Fecal metabolites of germ-free C57BL/6 mice by C18 reversed-phase LC-MS in negative mode

Fecal pellets were collected from adult germ-free C57BL/6 mice of both sexes, which are raised in isolators without any microorganisms. Metabolites were extracted with methanol and measured by untargeted reversed-phase LC-MS in negative ion mode, which suits fatty acids, bile acids and other acidic small molecules. In mice the liver conjugates most bile acids with taurine, and gut bacteria normally remove that taurine and convert primary bile acids into secondary ones.

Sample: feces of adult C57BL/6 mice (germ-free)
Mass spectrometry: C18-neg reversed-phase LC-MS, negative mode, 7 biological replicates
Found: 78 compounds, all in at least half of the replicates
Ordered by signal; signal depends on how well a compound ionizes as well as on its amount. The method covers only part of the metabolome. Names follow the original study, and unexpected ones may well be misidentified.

1. Tauro-alpha-muricholic acid or Tauro-beta-muricholic acid
2. Taurocholic acid
3. Linoleic acid
4. alpha-Linolenic acid
5. Arachidonic acid
6. Taurochenodeoxycholic acid
7. Taurohyodeoxycholic acid or Tauroursodeoxycholic acid
8. Palmitoleic acid
9. 13-HODE
10. Docosahexaenoic acid
11. Oleic acid
12. Pentadecanoic acid
13. Hexose
14. Palmitic acid
15. Stearic acid
16. N-Formylmethionine
17. Myristic acid
18. Ribothymidine
19. Azelaic acid
20. EPA
21. Levulinic acid
22. FA 24:1
23. 2-Hydroxypalmitic acid
24. Porphobilinogen
25. Eicosatrienoic acid
26. Juniperic acid
27. Eicosenoic acid
28. Arachidic acid
29. 12,13-DiHOME
30. 9,10-DiHOME
31. Undecanedioic acid
32. Tetradecanedioic acid
33. Hexadecanedioic acid
34. Dodecanedioic acid
35. FA 17:1
36. Sebacic acid
37. LPC O-16:0
38. Docosapentaenoic acid
39. Glycocholic acid
40. Lauric acid
41. Erucic acid
42. Nonadecanoic acid
43. 9-cis-Retinoic acid
44. Myristoleic acid
45. 3-Methyladipic acid
46. N-Acetylalanine
47. Palmitoylethanolamide
48. Adrenic acid
49. FA 20:2
50. Margaric acid
51. 2-Hydroxyoleic acid
52. Deoxycholic acid
53. Phenylacetylglutamine
54. 12-HETE
55. 2-Hydroxymyristic acid
56. Capric acid
57. Pregnenolone sulfate
58. Tridecylic acid
59. N-Acetyltyrosine
60. 11-Methyllauric acid
61. Lipoxin A5
62. Taurodeoxycholic acid
63. 4-Hydroxyphenylacetic acid
64. 2-Furoylglycine
65. 10-Pentadecenoic acid
66. 3-Hydroxydecanoic acid
67. Phenyllactic acid
68. Eicosanedioic acid
69. 15-HETE
70. 3-Hydroxyoctanoic acid
71. Indoleacetic acid
72. beta-Muricholic acid
73. Tyrosocholic acid
74. Phenylalanocholic acid
75. 3-Hydroxyhexanoic acid
76. Resolvin E1
77. 2-Hydroxyoctanoic acid
78. Mandelic acid

Taurine-conjugated primary bile acids, mainly tauro-muricholic and taurocholic acid, lead the list, while the bacterial secondary bile acid deoxycholic acid is present only at a low level. This fits a gut with no bacteria to deconjugate or 7α-dehydroxylate bile acids. Many of the remaining rows are dietary or host long-chain fatty acids and their oxidized derivatives.